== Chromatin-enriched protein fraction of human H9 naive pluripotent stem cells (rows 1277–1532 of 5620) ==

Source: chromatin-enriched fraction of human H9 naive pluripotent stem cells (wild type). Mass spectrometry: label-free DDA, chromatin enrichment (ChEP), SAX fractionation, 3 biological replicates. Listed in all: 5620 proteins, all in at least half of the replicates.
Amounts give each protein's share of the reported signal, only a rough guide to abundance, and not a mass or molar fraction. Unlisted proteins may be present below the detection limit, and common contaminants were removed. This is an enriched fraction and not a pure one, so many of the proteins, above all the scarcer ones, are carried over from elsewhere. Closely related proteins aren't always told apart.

gene,protein_name,amount (%),usual_location
RAB7A,Ras-related protein Rab-7a,0.013,cytoplasmic vesicle and phagosome membrane
PPWD1,Peptidylprolyl isomerase domain and WD repeat-containing protein 1,0.013,nucleus
POLDIP3,Polymerase delta-interacting protein 3,0.013,nucleus and cytoplasm
SARNP,SAP domain-containing ribonucleoprotein,0.013,nucleus
DHX36,ATP-dependent DNA/RNA helicase DHX36,0.013,nucleus and cytoplasm
ARF4,ADP-ribosylation factor 4,0.013,Golgi and membrane
CSNK2A2,Casein kinase II subunit alpha',0.013,nucleus and cytoplasm
RNMT,mRNA cap guanine-N(7) methyltransferase,0.013,nucleus
PACSIN2,Protein kinase C and casein kinase substrate in neurons protein 2,0.013,cytoplasm and cytoskeleton
A8K7N0,"cDNA FLJ75556, highly similar to Homo sapiens ribosomal protein L14, mRNA",0.013,
SERPINB6,Serpin B6,0.013,cytoplasm
ZC3H4,Zinc finger CCCH domain-containing protein 4,0.013,chromosome
STOM,Stomatin,0.013,cell membrane and cytoplasm
NFKB2,Nuclear factor NF-kappa-B p100 subunit,0.013,nucleus and cytoplasm
CLINT1,Clathrin interactor 1,0.013,cytoplasm and perinuclear region
BZW2,eIF5-mimic protein 1,0.013,cytoplasm
KHDRBS3,"KH domain-containing, RNA-binding, signal transduction-associated protein 3",0.013,nucleus
PSMA1,Proteasome subunit alpha type-1,0.013,cytoplasm and nucleus
GINS2,DNA replication complex GINS protein PSF2,0.013,nucleus and chromosome
KNOP1,Lysine-rich nucleolar protein 1,0.013,nucleus and nucleolus
SLC3A2,Amino acid transporter heavy chain SLC3A2,0.013,apical cell membrane and cell membrane
PPM1B,Protein phosphatase 1B,0.013,cytoplasm and cytosol
EIF4E,Eukaryotic translation initiation factor 4E,0.013,cytoplasm and p-body
RRP1,Ribosomal RNA processing protein 1 homolog A,0.013,nucleus and nucleolus
ZC3H13,Zinc finger CCCH domain-containing protein 13,0.013,nucleus and nucleoplasm
DCAF13,DDB1- and CUL4-associated factor 13,0.013,nucleus and nucleolus
QRICH1,Transcriptional regulator QRICH1,0.013,nucleus and cytoplasm
ORC4,Origin recognition complex subunit 4,0.013,nucleus
PRKCSH,Glucosidase 2 subunit beta,0.013,endoplasmic reticulum
RPLP0,Large ribosomal subunit protein uL10,0.013,nucleus and cytoplasm
RBM5,RNA-binding protein 5,0.013,nucleus
PDE12,"2',5'-phosphodiesterase 12",0.013,mitochondrion
KPNA1,Importin subunit alpha-5,0.013,cytoplasm and nucleus
KAT7,Histone acetyltransferase KAT7,0.013,nucleus and chromosome
DCTN1,Dynactin subunit 1,0.013,cytoplasm and cytoskeleton
CWC27,Spliceosome-associated protein CWC27 homolog,0.013,nucleus
NOP53,Ribosome biogenesis protein NOP53,0.013,nucleus and nucleolus
CYP2S1,Cytochrome P450 2S1,0.013,endoplasmic reticulum and microsome membrane
GTF2E2,Transcription initiation factor IIE subunit beta,0.013,nucleus
CIT,Citron Rho-interacting kinase,0.013,cytoplasm
POGZ,Pogo transposable element with ZNF domain,0.013,nucleus and chromosome
RSRC2,Arginine/serine-rich coiled-coil protein 2,0.013,
DHX37,Probable ATP-dependent RNA helicase DHX37,0.013,nucleus and nucleolus
CAPRIN1,Caprin-1,0.013,cytoplasm and cytoplasmic ribonucleoprotein granule
TECR,Very-long-chain enoyl-CoA reductase,0.013,endoplasmic reticulum
PTPN12,Tyrosine-protein phosphatase non-receptor type 12,0.013,cytoplasm and cell junction
CXADR,Coxsackievirus and adenovirus receptor,0.013,cell membrane and basolateral cell membrane
ACSL4,Long-chain-fatty-acid--CoA ligase 4,0.013,mitochondrion and peroxisome
DNAJC11,DnaJ homolog subfamily C member 11,0.013,mitochondrion
SENP3,Sentrin-specific protease 3,0.013,nucleus and nucleolus
SRP68,Signal recognition particle subunit SRP68,0.013,cytoplasm and nucleus
POLD2,DNA polymerase delta subunit 2,0.013,nucleus
STT3A,Dolichyl-diphosphooligosaccharide--protein glycosyltransferase subunit STT3A,0.013,endoplasmic reticulum
RBM26,RNA-binding protein 26,0.013,
ARIH2,E3 ubiquitin-protein ligase ARIH2,0.013,nucleus and cytoplasm
EMD,Emerin,0.013,nucleus
PPAN,Suppressor of SWI4 1 homolog,0.013,nucleus and nucleolus
TBCB,Tubulin-folding cofactor B,0.013,cytoplasm and cytoskeleton
PITPNB,Phosphatidylinositol transfer protein beta isoform,0.013,Golgi and endoplasmic reticulum
PRDX3,"Thioredoxin-dependent peroxide reductase, mitochondrial",0.013,mitochondrion and cytoplasm
EXOSC10,Exosome complex component 10,0.013,cytoplasm and nucleus
PKP3,Plakophilin-3,0.013,nucleus and cell junction
SRP54,Signal recognition particle subunit SRP54,0.013,nucleus and cytoplasm
UROD,Uroporphyrinogen decarboxylase,0.013,cytoplasm and cytosol
BABAM2,BRISC and BRCA1-A complex member 2,0.013,cytoplasm and nucleus
PGRMC1,Membrane-associated progesterone receptor component 1,0.013,microsome membrane and smooth endoplasmic reticulum membrane
CSNK1A1/CSNK1A1L,Casein kinase I isoform alpha,0.013,cytoplasm and cytoskeleton
AFDN,Afadin,0.013,cell junction and adherens junction
PHIP,PH-interacting protein,0.012,nucleus
RPL17,Large ribosomal subunit protein uL22,0.012,cytoplasm
MTAP,S-methyl-5'-thioadenosine phosphorylase,0.012,cytoplasm and nucleus
ORC5,Origin recognition complex subunit 5,0.012,nucleus and chromosome
KRT19,"Keratin, type I cytoskeletal 19",0.012,
SKIC8,Superkiller complex protein 8,0.012,nucleus and cytoplasm
PPP4R3A,Serine/threonine-protein phosphatase 4 regulatory subunit 3A,0.012,cytoplasm and cytoskeleton
VPS26A,Vacuolar protein sorting-associated protein 26A,0.012,cytoplasm and endosome membrane
ELOC,Elongin-C,0.012,nucleus
SRI,Sorcin,0.012,cytoplasm and sarcoplasmic reticulum membrane
RPS11,Small ribosomal subunit protein uS17,0.012,cytoplasm and nucleus
VPS29,Vacuolar protein sorting-associated protein 29,0.012,cytoplasm and membrane
PDHA1,"Pyruvate dehydrogenase E1 component subunit alpha, somatic form, mitochondrial",0.012,mitochondrion
PAFAH1B3,Platelet-activating factor acetylhydrolase IB subunit alpha1,0.012,cytoplasm
DIAPH1,Protein diaphanous homolog 1,0.012,cell membrane and cell projection
ALDH18A1,Delta-1-pyrroline-5-carboxylate synthase,0.012,mitochondrion
ZC3HC1,Zinc finger C3HC-type protein 1,0.012,nucleus
ATP6V1H,V-type proton ATPase subunit H,0.012,cytoplasmic vesicle and clathrin-coated vesicle membrane
PEPD,Xaa-Pro dipeptidase,0.012,
EPS8L2,Epidermal growth factor receptor kinase substrate 8-like protein 2,0.012,cytoplasm and cell projection
RRM1,Ribonucleoside-diphosphate reductase large subunit,0.012,cytoplasm
RBM10,RNA-binding protein 10,0.012,nucleus
PSMD5,26S proteasome non-ATPase regulatory subunit 5,0.012,
POLR2I,DNA-directed RNA polymerase II subunit RPB9,0.012,nucleus and nucleolus
CRNKL1,Crooked neck-like protein 1,0.012,nucleus
COMMD9,COMM domain-containing protein 9,0.012,nucleus and cytoplasmic vesicle
MANF,Mesencephalic astrocyte-derived neurotrophic factor,0.012,secreted and endoplasmic reticulum
FKBP15,FK506-binding protein 15,0.012,cytoplasm and cell projection
RPL34,Large ribosomal subunit protein eL34,0.012,cytoplasm and cytosol
MPG,DNA-3-methyladenine glycosylase,0.012,cytoplasm and mitochondrion
IPO11,Importin-11,0.012,cytoplasm and nucleus
GOT1,"Aspartate aminotransferase, cytoplasmic",0.012,cytoplasm
SEC63,Translocation protein SEC63 homolog,0.012,endoplasmic reticulum
ATP6V1G1,V-type proton ATPase subunit G 1,0.012,apical cell membrane
RSU1,Ras suppressor protein 1,0.012,
ATG7,Ubiquitin-like modifier-activating enzyme ATG7,0.012,cytoplasm and preautophagosomal structure
NSMCE2,E3 SUMO-protein ligase NSE2,0.012,nucleus and chromosome
SOD1,Superoxide dismutase [Cu-Zn],0.012,cytoplasm and nucleus
SCAF8,SR-related and CTD-associated factor 8,0.012,nucleus
CEP164,Centrosomal protein of 164 kDa,0.012,cytoplasm and cytoskeleton
EIF3I,Eukaryotic translation initiation factor 3 subunit I,0.012,cytoplasm
HEATR3,HEAT repeat-containing protein 3,0.012,
SALL4,Sal-like protein 4,0.012,cytoplasm and nucleus
AAAS,Aladin,0.012,nucleus and nuclear pore complex
RAVER1,Ribonucleoprotein PTB-binding 1,0.012,nucleus and cytoplasm
ADI1,Acireductone dioxygenase,0.012,cytoplasm and nucleus
AP1G1,AP-1 complex subunit gamma-1,0.012,Golgi and cytoplasmic vesicle
PPP4R3B,Serine/threonine-protein phosphatase 4 regulatory subunit 3B,0.012,cytoplasm and cytoskeleton
TRMT6,tRNA (adenine(58)-N(1))-methyltransferase non-catalytic subunit TRM6,0.012,nucleus
AURKB,Aurora kinase B,0.012,nucleus and chromosome
CCNH,Cyclin-H,0.012,nucleus
PDLIM5,PDZ and LIM domain protein 5,0.012,postsynaptic density and presynapse
CUL1,Cullin-1,0.012,
RPP40,Ribonuclease P protein subunit p40,0.012,nucleus and nucleolus
USO1,General vesicular transport factor p115,0.012,cytoplasm and cytosol
PSMB3,Proteasome subunit beta type-3,0.012,cytoplasm and nucleus
CUL4A,Cullin-4A,0.012,
OXSR1,Serine/threonine-protein kinase OSR1,0.012,cytoplasm
A0A1W2PNV4,Actin-related protein 2/3 complex subunit 1A,0.012,
LACTB2,Endoribonuclease LACTB2,0.012,mitochondrion
PPP1CB,Serine/threonine-protein phosphatase PP1-beta catalytic subunit,0.012,cytoplasm and nucleus
EXOSC8,Exosome complex component RRP43,0.012,cytoplasm and nucleus
PALS1,Protein PALS1,0.012,Golgi and cell membrane
SEC24C,Protein transport protein Sec24C,0.012,cytoplasmic vesicle and copii-coated vesicle membrane
CBFA2T2,Protein CBFA2T2,0.012,nucleus
WDR74,WD repeat-containing protein 74,0.012,nucleus and nucleolus
WDR77,Methylosome protein WDR77,0.012,nucleus and cytoplasm
INTS13,Integrator complex subunit 13,0.012,nucleus and cytoplasm
GTF3C5,General transcription factor 3C polypeptide 5,0.012,nucleus
SEC24A,Protein transport protein Sec24A,0.012,cytoplasmic vesicle and copii-coated vesicle membrane
RCN1,Reticulocalbin-1,0.012,endoplasmic reticulum
RRP8,Ribosomal RNA-processing protein 8,0.012,nucleus and nucleolus
SWAP70,Switch-associated protein 70,0.012,cytoplasm and cell membrane
ZC3HAV1,Zinc finger CCCH-type antiviral protein 1,0.012,cytoplasm and nucleus
CLDN6,Claudin-6,0.012,cell junction and tight junction
EXOSC7,Exosome complex component RRP42,0.012,nucleus and nucleolus
PDCD5,Programmed cell death protein 5,0.012,
DCTN2,Dynactin subunit 2,0.012,cytoplasm and cytoskeleton
RTKN,Rhotekin,0.012,
RPS26/RPS26P11,Small ribosomal subunit protein eS26,0.012,cytoplasm and cytosol
SMS,Spermine synthase,0.011,
CTNNA2,Catenin alpha-2,0.011,cell membrane and cytoplasm
NSF,Vesicle-fusing ATPase,0.011,cytoplasm
NCBP2,Nuclear cap-binding protein subunit 2,0.011,nucleus and cytoplasm
SCP2,Sterol carrier protein 2,0.011,peroxisome and cytoplasm
PDLIM7,PDZ and LIM domain protein 7,0.011,cytoplasm and cytoskeleton
CFAP20,Cilia- and flagella-associated protein 20,0.011,nucleus and cytoplasm
CNOT1,CCR4-NOT transcription complex subunit 1,0.011,cytoplasm and p-body
FADS2,Acyl-CoA 6-desaturase,0.011,endoplasmic reticulum
INF2,Inverted formin-2,0.011,cytoplasm and perinuclear region
ABCF2,ATP-binding cassette sub-family F member 2,0.011,
POLR2B,DNA-directed RNA polymerase II subunit RPB2,0.011,nucleus
GLUD1/GLUD2,"Glutamate dehydrogenase 1, mitochondrial",0.011,mitochondrion and endoplasmic reticulum
GTF3C3,General transcription factor 3C polypeptide 3,0.011,nucleus
RNF2,E3 ubiquitin-protein ligase RING2,0.011,nucleus and cytoplasm
SAAL1,Protein SAAL1,0.011,nucleus
FDXR,"NADPH:adrenodoxin oxidoreductase, mitochondrial",0.011,mitochondrion
RPL35A,Large ribosomal subunit protein eL33,0.011,cytoplasm
BRD4,Bromodomain-containing protein 4,0.011,nucleus and chromosome
ATF7IP,Activating transcription factor 7-interacting protein 1,0.011,nucleus
RSF1,Remodeling and spacing factor 1,0.011,nucleus
CDC42BPB,Serine/threonine-protein kinase MRCK beta,0.011,cytoplasm and cell membrane
ATXN2L,Ataxin-2-like protein,0.011,membrane and cytoplasm
VPS28,Vacuolar protein sorting-associated protein 28 homolog,0.011,cell membrane and late endosome membrane
RPL38,Large ribosomal subunit protein eL38,0.011,cytoplasm
DHX40,Probable ATP-dependent RNA helicase DHX40,0.011,
HACL1,2-hydroxyacyl-CoA lyase 1,0.011,peroxisome
LMAN2,Vesicular integral-membrane protein VIP36,0.011,endoplasmic reticulum and Golgi
PPID,Peptidyl-prolyl cis-trans isomerase D,0.011,cytoplasm and nucleus
SSU72,RNA polymerase II subunit A C-terminal domain phosphatase SSU72,0.011,nucleus and cytoplasm
RTF1,RNA polymerase-associated protein RTF1 homolog,0.011,nucleus and nucleoplasm
PPIH,Peptidyl-prolyl cis-trans isomerase H,0.011,nucleus and cytoplasm
PPA1,Inorganic pyrophosphatase,0.011,cytoplasm
PMM2,Phosphomannomutase 2,0.011,cytoplasm
CLUH,Clustered mitochondria protein homolog,0.011,cytoplasm and cytoplasmic granule
POLA1,DNA polymerase alpha catalytic subunit,0.011,nucleus and cytoplasm
RFC5,Replication factor C subunit 5,0.011,nucleus
HSBP1,Heat shock factor-binding protein 1,0.011,nucleus
GLG1,Golgi apparatus protein 1,0.011,Golgi and cytoplasm
RAD21,Double-strand-break repair protein rad21 homolog,0.011,nucleus and chromosome
CRK,Adapter molecule crk,0.011,cytoplasm and cell membrane
MYO1C,Unconventional myosin-Ic,0.011,cytoplasm and nucleus
DNAJC7,DnaJ homolog subfamily C member 7,0.011,cytoplasm and nucleus
HSPA14,Heat shock 70 kDa protein 14,0.011,cytoplasm and cytosol
AP2M1,AP-2 complex subunit mu,0.011,cell membrane and membrane
RNF213,E3 ubiquitin-protein ligase RNF213,0.011,cytoplasm and cytosol
PPP3CB,Serine/threonine-protein phosphatase 2B catalytic subunit beta isoform,0.011,cytoplasm
TANGO6,Transport and Golgi organization protein 6 homolog,0.011,membrane
EIF2B1,Translation initiation factor eIF2B subunit alpha,0.011,cytoplasm and cytosol
CASK,Peripheral plasma membrane protein CASK,0.011,nucleus and cytoplasm
GRB7,Growth factor receptor-bound protein 7,0.011,cytoplasm and cell junction
ARMC1,Armadillo repeat-containing protein 1,0.011,cytoplasm and mitochondrion
SDAD1,Protein SDA1 homolog,0.011,nucleus and nucleolus
G3BP2,Ras GTPase-activating protein-binding protein 2,0.011,cytoplasm and stress granule
DIDO1,Death-inducer obliterator 1,0.011,cytoplasm and nucleus
ACTR1B,Beta-centractin,0.011,cytoplasm and cytoskeleton
HMBS,Porphobilinogen deaminase,0.011,cytoplasm and cytosol
TSG101,Tumor susceptibility gene 101 protein,0.011,cytoplasm and early endosome membrane
CA2,Carbonic anhydrase 2,0.011,cytoplasm and cell membrane
YTHDF2,YTH domain-containing family protein 2,0.011,cytoplasm and cytosol
CCNB1,G2/mitotic-specific cyclin-B1,0.011,cytoplasm and nucleus
POLR3A,DNA-directed RNA polymerase III subunit RPC1,0.011,nucleus and cytoplasm
SHMT1,"Serine hydroxymethyltransferase, cytosolic",0.011,cytoplasm
MX1,Interferon-induced GTP-binding protein Mx1,0.011,cytoplasm and endoplasmic reticulum
MDP1,Magnesium-dependent phosphatase 1,0.011,
TACO1,Translational activator of cytochrome c oxidase 1,0.011,mitochondrion
EXOSC9,Exosome complex component RRP45,0.011,cytoplasm and nucleus
ANKZF1,tRNA endonuclease ANKZF1,0.011,cytoplasm
IK,Protein Red,0.011,nucleus and nucleoplasm
RCOR1,REST corepressor 1,0.011,nucleus
RPRD1B,Regulation of nuclear pre-mRNA domain-containing protein 1B,0.011,nucleus
UBAP2,Ubiquitin-associated protein 2,0.011,nucleus and chromosome
DDX49,Probable ATP-dependent RNA helicase DDX49,0.011,nucleus and nucleolus
MFAP1,Microfibrillar-associated protein 1,0.011,nucleus
BAZ2A,Bromodomain adjacent to zinc finger domain protein 2A,0.011,nucleus and nucleolus
DDX41,Probable ATP-dependent RNA helicase DDX41,0.011,nucleus and cytoplasm
SMNDC1,Survival of motor neuron-related-splicing factor 30,0.011,nucleus and cajal body
RAB6A,RAB6A protein,0.011,
POLR1A,DNA-directed RNA polymerase I subunit RPA1,0.011,nucleus and nucleolus
ECHS1,"Enoyl-CoA hydratase, mitochondrial",0.011,mitochondrion
PHKA1,"Phosphorylase b kinase regulatory subunit alpha, skeletal muscle isoform",0.011,cell membrane
DPYSL3,Dihydropyrimidinase-related protein 3,0.011,cytoplasm and cell projection
ANXA3,Annexin A3,0.011,
CLIP1,CAP-Gly domain-containing linker protein 1,0.011,cytoplasm and cytoskeleton
DIMT1,Dimethyladenosine transferase,0.011,nucleus and nucleoplasm
CMPK1,UMP-CMP kinase,0.011,nucleus and cytoplasm
VAV2,Guanine nucleotide exchange factor VAV2,0.011,
HSD17B10,3-hydroxyacyl-CoA dehydrogenase type-2,0.011,mitochondrion
GNL2,Nucleolar GTP-binding protein 2,0.011,nucleus and nucleolus
CDK12,Cyclin-dependent kinase 12,0.01,nucleus
INTS9,Integrator complex subunit 9,0.01,nucleus and cytoplasm
H1-10,Histone H1.10,0.01,nucleus and chromosome
PCM1,Pericentriolar material 1 protein,0.01,cytoplasm and cytoskeleton
MORF4L1,Mortality factor 4-like protein 1,0.01,nucleus
PTBP2,Polypyrimidine tract-binding protein 2,0.01,nucleus
HNRNPLL,Heterogeneous nuclear ribonucleoprotein L-like,0.01,
SCRIB,Protein scribble homolog,0.01,cell membrane and cell junction
ATL2,Atlastin-2,0.01,endoplasmic reticulum
TFAP2C,Transcription factor AP-2 gamma,0.01,nucleus
WAPL,Wings apart-like protein homolog,0.01,nucleus and chromosome
SNX6,Sorting nexin-6,0.01,early endosome and early endosome membrane
C11orf98,Uncharacterized protein C11orf98,0.01,
PUS1,Pseudouridylate synthase 1 homolog,0.01,mitochondrion and nucleus
ATP13A1,Endoplasmic reticulum transmembrane helix translocase,0.01,endoplasmic reticulum
ADRM1,Proteasomal ubiquitin receptor ADRM1,0.01,cytoplasm and nucleus
NELFB,Negative elongation factor B,0.01,nucleus
UTP11,Probable U3 small nucleolar RNA-associated protein 11,0.01,nucleus and nucleolus
PREP,Prolyl endopeptidase,0.01,cytoplasm